# TP53BP2 (Tumor protein p53 binding protein 2), Sus scrofa [A0A8D1JPS4]

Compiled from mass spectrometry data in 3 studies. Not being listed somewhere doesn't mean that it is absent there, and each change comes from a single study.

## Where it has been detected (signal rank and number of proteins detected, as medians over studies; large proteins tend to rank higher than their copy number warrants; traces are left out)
• pancreas	rank 3600 of 6900 (1 study)
• caudate nucleus	rank 3500 of 5100 (1 study)
• pancreatic ductal organoids	rank 4800 of 8300 (1 study)